# XP_017275497.1 (40S ribosomal protein S25), Kryptolebias marmoratus

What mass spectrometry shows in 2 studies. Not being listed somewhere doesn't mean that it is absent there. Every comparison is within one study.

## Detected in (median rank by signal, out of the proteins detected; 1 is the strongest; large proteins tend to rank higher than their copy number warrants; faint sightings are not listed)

liver | rank 210 of 800 (1 study)
gonad | rank 170 of 370 (1 study)
forebrain | rank 490 of 1200 (1 study)